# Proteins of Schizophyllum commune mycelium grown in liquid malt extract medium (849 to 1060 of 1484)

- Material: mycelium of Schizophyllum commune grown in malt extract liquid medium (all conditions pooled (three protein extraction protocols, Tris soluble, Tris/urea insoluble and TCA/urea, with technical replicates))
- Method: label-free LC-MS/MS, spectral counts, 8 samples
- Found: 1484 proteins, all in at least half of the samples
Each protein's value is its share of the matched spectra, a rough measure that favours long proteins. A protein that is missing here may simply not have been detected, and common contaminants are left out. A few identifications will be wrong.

| Gene | Accession | Name | Share (%) |
| --- | --- | --- | --- |
| SCHCODRAFT_69418 | D8QBI5 | lactoylglutathione lyase | 0.028 |
| SCHCODRAFT_68724 | D8Q6F5 | 60S ribosomal protein L34-B | 0.028 |
| SCHCODRAFT_17933 | D8QLY0 | 60S ribosomal protein L24 | 0.028 |
| SCHCODRAFT_75912 | D8Q0H0 | Rho-GAP domain-containing protein | 0.028 |
| SCHCODRAFT_79379 | D8QJ37 | Gylcosyl hydrolase 115 C-terminal domain-containing protein | 0.028 |
| SCHCODRAFT_232755 | D8PSZ0 | Uncharacterized protein | 0.028 |
| SCHCODRAFT_77822 | D8QA66 | Expressed protein | 0.028 |
| SCHCODRAFT_12771 | D8PR17 | Aminotransferase class I/classII domain-containing protein | 0.028 |
| SCHCODRAFT_236497 | D8QBN5 | CUE domain-containing protein | 0.028 |
| SCHCODRAFT_61568 | D8QI65 | AB hydrolase-1 domain-containing protein | 0.028 |
| SCHCODRAFT_60905 | D8QGX9 | CsbD domain-containing protein | 0.028 |
| SCHCODRAFT_84846 | D8PXI3 | Non-Catalytic module family EXPN protein | 0.028 |
| SCHCODRAFT_79940 | D8QLK7 | Prolyl endopeptidase | 0.028 |
| SCHCODRAFT_82940 | D8QBZ0 | FK506-binding protein | 0.028 |
| SCHCODRAFT_65701 | D8PW88 | DUF1690-domain-containing protein | 0.028 |
| SCHCODRAFT_46891 | D8PMW1 | Catalase | 0.028 |
| SCHCODRAFT_37526 | D8PKT0 | Zinc finger ZPR1-type domain-containing protein | 0.028 |
| SCHCODRAFT_13288 | D8PNB4 | Maintenance of telomere capping protein 1 | 0.028 |
| SCHCODRAFT_68767 | D8Q8J6 | Tryptophan synthase beta chain-like PALP domain-containing protein | 0.028 |
| SCHCODRAFT_82430 | D8Q751 | Coatomer subunit delta | 0.028 |
| SCHCODRAFT_59230 | D8QBX1 | Phosphomevalonate kinase | 0.028 |
| SCHCODRAFT_81353 | D8PWR7 | SUI1 domain-containing protein | 0.027 |
| SCHCODRAFT_82727 | D8Q9N1 | Protein kinase domain-containing protein | 0.027 |
| SCHCODRAFT_64487 | D8PQ79 | isopentenyl-diphosphate Delta-isomerase | 0.027 |
| SCHCODRAFT_71865 | D8PQ10 | DIS3-like exonuclease 2 | 0.027 |
| SCHCODRAFT_76333 | D8Q2A4 | VPS10 domain-containing protein | 0.027 |
| SCHCODRAFT_236758 | D8QCU1 | Asl1-like glycosyl hydrolase catalytic domain-containing protein | 0.027 |
| SCHCODRAFT_235256 | D8Q6X4 | Aminopeptidase P N-terminal domain-containing protein | 0.027 |
| SCHCODRAFT_57159 | D8Q933 | Reverse transcriptase domain-containing protein | 0.027 |
| SCHCODRAFT_80625 | D8PMP4 | Coatomer subunit gamma | 0.027 |
| SCHCODRAFT_256842 | D8Q0S2 | Uncharacterized protein | 0.027 |
| SCHCODRAFT_46722 | D8PKC7 | Isopropylmalate dehydrogenase-like domain-containing protein | 0.027 |
| SCHCODRAFT_62234 | D8QL19 | Transmembrane protein | 0.027 |
| SCHCODRAFT_104109 | D8PQW7 | Uncharacterized protein | 0.027 |
| SCHCODRAFT_29626 | D8QBU1 | YCII-related domain-containing protein | 0.027 |
| SCHCODRAFT_75108 | D8PZ49 | Trehalase | 0.027 |
| SCHCODRAFT_76730 | D8Q589 | Pesticidal crystal protein cry6Aa | 0.027 |
| SCHCODRAFT_67179 | D8Q3D4 | Vacuolar ATP synthase subunit E | 0.027 |
| SCHCODRAFT_79855 | D8QL52 | 2-deoxy-D-gluconate 3-dehydrogenase | 0.027 |
| SCHCODRAFT_84848 | D8PXJ7 | Haloacid dehalogenase, type II | 0.026 |
| SCHCODRAFT_82928 | D8QBW0 | DUF1932 domain-containing protein | 0.026 |
| SCHCODRAFT_114795 | D8QLS1 | 60S ribosomal protein L38 | 0.026 |
| SCHCODRAFT_82158 | D8Q3Q5 | Tyrosine specific protein phosphatases domain-containing protein | 0.026 |
| SCHCODRAFT_63260 | D8PQJ7 | Peptidase S59 domain-containing protein | 0.026 |
| SCHCODRAFT_84476 | D8PWA5 | PEBP-like protein | 0.026 |
| SCHCODRAFT_48971 | D8PPZ4 | 60S ribosomal protein L36 | 0.026 |
| SCHCODRAFT_82845 | D8QB03 | NADP-dependent oxidoreductase domain-containing protein | 0.026 |
| SCHCODRAFT_84204 | D8PQX4 | Expressed protein | 0.026 |
| SCHCODRAFT_83400 | D8QHK5 | Expressed protein | 0.026 |
| SCHCODRAFT_49405 | D8PQV8 | Elongation factor Tu | 0.026 |
| SCHCODRAFT_44661 | D8QEQ7 | RRM domain-containing protein | 0.026 |
| SCHCODRAFT_72736 | D8PMM6 | Guanine nucleotide binding protein beta subunit 2 | 0.026 |
| SCHCODRAFT_75276 | D8PZP7 | V-type proton ATPase subunit | 0.026 |
| SCHCODRAFT_54027 | D8Q0K6 | choline-phosphate cytidylyltransferase | 0.026 |
| SCHCODRAFT_71281 | D8QLF2 | Uracil phosphoribosyltransferase | 0.025 |
| SCHCODRAFT_255474 | D8PPR2 | 60S ribosomal protein L32 | 0.025 |
| SCHCODRAFT_67183 | D8Q3D6 | Expressed protein | 0.025 |
| SCHCODRAFT_82248 | D8Q4J7 | Pesticidal crystal protein cry6Aa | 0.025 |
| SCHCODRAFT_66969 | D8PXU7 | Glycoside hydrolase family 15 protein | 0.025 |
| SCHCODRAFT_65491 | D8PVK2 | NEDD8-activating enzyme E1 catalytic subunit | 0.025 |
| SCHCODRAFT_73867 | D8PM74 | Protein YOP1 | 0.025 |
| SCHCODRAFT_84929 | D8Q382 | RuvB-like helicase | 0.025 |
| SCHCODRAFT_234473 | D8Q248 | chitin deacetylase | 0.025 |
| SCHCODRAFT_49225 | D8PPS9 | Globin-sensor domain-containing protein | 0.025 |
| SCHCODRAFT_258429 | D8QG70 | Oxysterol-binding protein | 0.025 |
| SCHCODRAFT_258993 | D8QLY8 | EthD domain-containing protein | 0.025 |
| SCHCODRAFT_67937 | D8Q4K0 | DUF1295-domain-containing protein | 0.025 |
| SCHCODRAFT_69505 | D8QBV6 | Glycoside hydrolase family 18 protein | 0.025 |
| GET3 | D8QKJ4 |  | 0.025 |
| SCHCODRAFT_47231 | D8PQY3 | Eukaryotic translation initiation factor 3 subunit M | 0.025 |
| SCHCODRAFT_66290 | D8PU33 | Uncharacterized protein | 0.025 |
| SCHCODRAFT_84421 | D8PVM3 | ADF-H domain-containing protein | 0.025 |
| SCHCODRAFT_57572 | D8Q8R3 | Allantoicase domain-containing protein | 0.025 |
| SCHCODRAFT_83093 | D8QDF1 | Expressed protein | 0.025 |
| SCHCODRAFT_80344 | D8PR12 | PPIase cyclophilin-type domain-containing protein | 0.025 |
| SCHCODRAFT_231353 | D8PPA6 | Gamma-glutamyltranspeptidase | 0.025 |
| SCHCODRAFT_47152 | D8PS07 | Enoyl-CoA hydratase | 0.024 |
| SCHCODRAFT_13527 | D8PQP5 | Flavodoxin-like domain-containing protein | 0.024 |
| SCHCODRAFT_68498 | D8Q7N2 | LSM domain-containing protein | 0.024 |
| SCHCODRAFT_77841 | D8QA96 | 3-hydroxybutyryl-CoA dehydrogenase | 0.024 |
| SCHCODRAFT_46613 | D8PNE5 | Anaphase-promoting complex subunit 4 WD40 domain-containing protein | 0.024 |
| SCHCODRAFT_13857 | D8PLB1 | Arsenite methyltransferase | 0.024 |
| SCHCODRAFT_71554 | D8PMX9 | DUF431-domain-containing protein | 0.024 |
| SCHCODRAFT_82669 | D8Q934 | Expressed protein | 0.024 |
| SCHCODRAFT_51669 | D8PW84 | PITH domain-containing protein | 0.024 |
| SCHCODRAFT_255886 | D8PV40 | Enoyl-CoA hydratase/isomerase domain-containing protein | 0.024 |
| SCHCODRAFT_83883 | D8PS20 | Proteasome subunit beta | 0.024 |
| SCHCODRAFT_46394 | D8PPF4 | Adenosine kinase | 0.024 |
| SCHCODRAFT_78560 | D8QDL8 | Endonuclease/exonuclease/phosphatase domain-containing protein | 0.024 |
| SCHCODRAFT_52173 | D8PUZ3 | Isovaleryl-CoA dehydrogenase | 0.024 |
| SCHCODRAFT_69650 | D8QCF1 | NAD(P)-binding protein | 0.024 |
| SCHCODRAFT_65612 | D8PVZ8 | 5_nucleotid_C domain-containing protein | 0.024 |
| SCHCODRAFT_53745 | D8Q1F6 | DJ-1/PfpI domain-containing protein | 0.024 |
| SCHCODRAFT_75934 | D8Q0J8 | Epoxide hydrolase N-terminal domain-containing protein | 0.024 |
| SCHCODRAFT_53905 | D8Q1G6 | Tryptophan synthase beta chain-like PALP domain-containing protein | 0.024 |
| SCHCODRAFT_13992 | D8PV15 | Arginase | 0.023 |
| SCHCODRAFT_74133 | D8PVG6 | AAA+ ATPase domain-containing protein | 0.023 |
| SCHCODRAFT_83235 | D8QF77 | NADH-quinone oxidoreductase subunit D domain-containing protein | 0.023 |
| SCHCODRAFT_61757 | D8QJ92 | Glycoside hydrolase family 71 protein | 0.023 |
| SCHCODRAFT_62455 | D8QLE2 | NAD(P)-binding protein | 0.023 |
| SCHCODRAFT_69915 | D8QDH7 | N-terminal acetyltransferase A, auxiliary subunit | 0.023 |
| SCHCODRAFT_67905 | D8Q4F9 | Cytoplasmic protein | 0.023 |
| SCHCODRAFT_82420 | D8Q714 | MFS domain-containing protein | 0.023 |
| SCHCODRAFT_74598 | D8PWZ6 | DUF1996 domain-containing protein | 0.023 |
| SCHCODRAFT_231359 | D8PPB6 | AB hydrolase-1 domain-containing protein | 0.023 |
| LSM8 | D8Q9E1 | U6 snRNA-associated Sm-like protein LSm8 | 0.023 |
| SCHCODRAFT_74754 | D8PSW1 | K Homology domain-containing protein | 0.023 |
| SCHCODRAFT_60519 | D8QG43 | Uncharacterized protein | 0.023 |
| SCHCODRAFT_75608 | D8PXS4 | Uncharacterized protein | 0.023 |
| SCHCODRAFT_61087 | D8QHJ3 | Haloacid dehalogenase, type II | 0.023 |
| SCHCODRAFT_84545 | D8PX06 | PH domain-containing protein | 0.023 |
| SCHCODRAFT_66862 | D8PXF2 | Succinate dehydrogenase [ubiquinone] iron-sulfur subunit, mitochondrial | 0.023 |
| SCHCODRAFT_12169 | D8QHK9 | Serine/threonine-protein phosphatase | 0.023 |
| SCHCODRAFT_74104 | D8PVC7 | Expressed protein | 0.023 |
| SCHCODRAFT_12761 | D8PR02 | Proteasome inhibitor PI31 subunit | 0.023 |
| SCHCODRAFT_230287 | D8PMU1 | Mitochondrial carrier | 0.023 |
| SCHCODRAFT_52262 | D8PZK1 | CobW/HypB/UreG nucleotide-binding domain-containing protein | 0.023 |
| SCHCODRAFT_49849 | D8PQ91 | SGS domain-containing protein | 0.023 |
| SCHCODRAFT_68963 | D8Q997 | Amidohydro-rel domain-containing protein | 0.023 |
| SCHCODRAFT_85389 | D8Q7W4 | Protein kinase domain-containing protein | 0.023 |
| exlx1 | A0A0H4AEW3 | Expansin protein | 0.023 |
| SCHCODRAFT_55511 | D8Q569 | Mago nashi protein | 0.022 |
| SCHCODRAFT_78710 | D8QE90 | Transaldolase | 0.022 |
| SCHCODRAFT_53146 | D8PY01 | O-methyltransferase family 3 protein | 0.022 |
| SCHCODRAFT_110063 | D8Q670 | Uncharacterized protein | 0.022 |
| SCHCODRAFT_47315 | D8PNL6 | Histone H3 | 0.022 |
| SCHCODRAFT_61248 | D8QI49 | Galactokinase | 0.022 |
| SCHCODRAFT_109319 | D8Q5S5 | Carbohydrate esterase family 5 protein | 0.022 |
| SCHCODRAFT_70996 | D8QJR5 | Pex19-domain-containing protein | 0.022 |
| SCHCODRAFT_78305 | D8QCJ2 | CMP/dCMP-type deaminase domain-containing protein | 0.022 |
| SCHCODRAFT_76110 | D8Q1A8 | J domain-containing protein | 0.022 |
| SCHCODRAFT_77929 | D8QAW0 | Guanine nucleotide-binding protein subunit alpha | 0.022 |
| SCHCODRAFT_255698 | D8PKA6 | FAD-binding PCMH-type domain-containing protein | 0.022 |
| SCHCODRAFT_54661 | D8Q2X5 | Ribonuclease T(1) | 0.022 |
| SCHCODRAFT_65628 | D8PW11 | V-type proton ATPase subunit H | 0.022 |
| SCHCODRAFT_64528 | D8PQC2 | RuvB-like helicase | 0.022 |
| SCHCODRAFT_231373 | D8PPM3 | Uncharacterized protein | 0.022 |
| SCHCODRAFT_83716 | D8PMV5 | Alcohol dehydrogenase iron-type/glycerol dehydrogenase GldA domain-containing protein | 0.022 |
| SCHCODRAFT_65169 | D8PLU6 | Peptidase M20 dimerisation domain-containing protein | 0.022 |
| SCHCODRAFT_13594 | D8PRA4 | 5-hydroxyisourate hydrolase | 0.022 |
| SCHCODRAFT_13428 | D8PPQ5 | 3-ketoacyl-CoA thiolase | 0.022 |
| SCHCODRAFT_80554 | D8PLW2 | Calcineurin subunit B | 0.021 |
| SCHCODRAFT_258595 | D8QHN8 | RRM domain-containing protein | 0.021 |
| SCHCODRAFT_71518 | D8QME1 | MaoC-like domain-containing protein | 0.021 |
| SCHCODRAFT_60311 | D8QG66 | Adenylosuccinate lyase | 0.021 |
| SCHCODRAFT_105775 | D8PSJ5 | Uncharacterized protein | 0.021 |
| SCHCODRAFT_52718 | D8Q094 | DUF427 domain-containing protein | 0.021 |
| SCHCODRAFT_50382 | D8PV35 | Replication protein A subunit | 0.021 |
| SCHCODRAFT_112883 | D8QG95 | Uncharacterized protein | 0.021 |
| SCHCODRAFT_233902 | D8Q2V6 | NmrA-like domain-containing protein | 0.021 |
| SCHCODRAFT_16058 | D8Q793 | Ribose 5-phosphate isomerase | 0.021 |
| SCHCODRAFT_57620 | D8Q960 | RraA-like protein | 0.021 |
| SCHCODRAFT_65709 | D8PW92 | Methanethiol oxidase | 0.021 |
| SCHCODRAFT_82912 | D8QBQ9 | Prefoldin subunit 4 | 0.021 |
| SCHCODRAFT_50312 | D8PUN7 | Carboxypeptidase | 0.021 |
| SCHCODRAFT_83194 | D8QEL1 | GST N-terminal domain-containing protein | 0.021 |
| SCHCODRAFT_15902 | D8Q5M9 | Phosphoenolpyruvate carboxykinase (ATP) | 0.021 |
| SCHCODRAFT_82849 | D8QB26 | beta-mannosidase | 0.021 |
| SCHCODRAFT_85316 | D8Q713 | Ornithine carbamoyltransferase | 0.021 |
| SCHCODRAFT_46910 | D8PK95 | Prenylcysteine lyase domain-containing protein | 0.021 |
| SCHCODRAFT_56217 | D8Q8A4 | Nucleoporin Nup54 alpha-helical domain-containing protein | 0.021 |
| NIK1 | D8Q822 | histidine kinase | 0.021 |
| SCHCODRAFT_46366 | D8PLV5 | Mitochondrial import inner membrane translocase subunit | 0.021 |
| SCHCODRAFT_71994 | D8PQM9 | Vesicular-fusion protein SEC18 | 0.021 |
| SCHCODRAFT_254923 | D8PP14 | BHLH domain-containing protein | 0.02 |
| SCHCODRAFT_68008 | D8Q4U3 | Enoyl reductase (ER) domain-containing protein | 0.02 |
| SCHCODRAFT_64651 | D8PR72 | Agmatinase | 0.02 |
| SCHCODRAFT_81213 | D8PVR2 | Knr4/Smi1-like domain-containing protein | 0.02 |
| SCHCODRAFT_12537 | D8PNV6 | Glucose-6-phosphate 1-dehydrogenase | 0.02 |
| SCHCODRAFT_85590 | D8Q9Y9 | MI domain-containing protein | 0.02 |
| SCHCODRAFT_70063 | D8QE57 | PKS_ER domain-containing protein | 0.02 |
| SCHCODRAFT_47716 | D8PMP9 | Protein kinase domain-containing protein | 0.02 |
| SCHCODRAFT_85778 | D8QCM8 | Glycoside hydrolase family 76 protein | 0.02 |
| SCHCODRAFT_111367 | D8QBV7 | Uncharacterized protein | 0.02 |
| SCHCODRAFT_111863 | D8QDC0 | Rhodanese domain-containing protein | 0.02 |
| SCHCODRAFT_15006 | D8PXF4 | Choline/carnitine acyltransferase domain-containing protein | 0.02 |
| SCHCODRAFT_53242 | D8PZL5 | MICOS complex subunit | 0.02 |
| SCHCODRAFT_56750 | D8Q8C8 | MICOS complex subunit MIC12 | 0.02 |
| SCHCODRAFT_77620 | D8Q9F3 | Uncharacterized protein | 0.02 |
| SCHCODRAFT_58862 | D8QBL3 | DJ-1/PfpI domain-containing protein | 0.02 |
| SCHCODRAFT_257488 | D8Q7X7 | Dipeptidyl-peptidase V | 0.02 |
| SCHCODRAFT_111995 | D8QDQ6 | Osmotin thaumatin-like protein | 0.02 |
| SCHCODRAFT_77551 | D8Q917 | K Homology domain-containing protein | 0.02 |
| SCHCODRAFT_70193 | D8QEN9 | COP9 signalosome complex subunit 5 | 0.02 |
| SCHCODRAFT_65594 | D8PVY4 | Acyltransferase MbtK/IucB-like conserved domain-containing protein | 0.02 |
| SCHCODRAFT_76297 | D8Q243 | Actin-related protein 2 | 0.02 |
| SCHCODRAFT_36293 | D8Q577 | J domain-containing protein | 0.02 |
| SCHCODRAFT_72573 | D8PLX7 | Nop domain-containing protein | 0.02 |
| SCHCODRAFT_102521 | D8PPF2 | Actin cytoskeleton-regulatory complex protein SLA1 | 0.019 |
| SCHCODRAFT_238003 | D8QI37 | Uncharacterized protein | 0.019 |
| SCHCODRAFT_85223 | D8Q580 | PITH domain-containing protein | 0.019 |
| SCHCODRAFT_49976 | D8PP37 | orotate phosphoribosyltransferase | 0.019 |
| SCHCODRAFT_56996 | D8Q733 | Redoxin domain-containing protein | 0.019 |
| SCHCODRAFT_48557 | D8PQS0 | Secondary thiamine-phosphate synthase enzyme | 0.019 |
| SCHCODRAFT_74004 | D8PV19 | Carboxylesterase type B domain-containing protein | 0.019 |
| SCHCODRAFT_64684 | D8PRA6 | UBC core domain-containing protein | 0.019 |
| SCHCODRAFT_237073 | D8QE44 | Glycoside hydrolase family 25 protein | 0.019 |
| SCHCODRAFT_60150 | D8QEY6 | glutamate--tRNA ligase | 0.019 |
| SCHCODRAFT_64748 | D8PRQ8 | Peptidase M14 carboxypeptidase A domain-containing protein | 0.019 |
| SCHCODRAFT_65503 | D8PVM0 | Succinyl-CoA:3-ketoacid-coenzyme A transferase | 0.019 |
| SCHCODRAFT_39575 | D8PKX8 | Deoxyuridine 5'-triphosphate nucleotidohydrolase | 0.019 |
| SCHCODRAFT_85973 | D8QFI6 | UBC core domain-containing protein | 0.019 |
| SCHCODRAFT_56434 | D8Q7Q1 | Uncharacterized protein | 0.019 |
| SCHCODRAFT_61083 | D8QH92 | Dolichyl-diphosphooligosaccharide--protein glycosyltransferase subunit 2 | 0.019 |
| SCHCODRAFT_103871 | D8PPM5 | TMF_TATA_bd domain-containing protein | 0.019 |
| SCHCODRAFT_84035 | D8PML3 | PCI domain-containing protein | 0.019 |
| SCHCODRAFT_72933 | D8PNT1 | Complex I-B14.7 | 0.019 |
| SCHCODRAFT_17365 | D8QG21 | Anti-silencing function protein 1 | 0.018 |
| SCHCODRAFT_80753 | D8PPN1 | LCCL domain-containing protein | 0.018 |
| SCHCODRAFT_54767 | D8Q279 | Mannose-6-phosphate isomerase | 0.018 |
| SCHCODRAFT_83125 | D8QDQ7 | Isocitrate dehydrogenase | 0.018 |
| SCHCODRAFT_73246 | D8PQP1 | Glycoside hydrolase family 5 protein | 0.018 |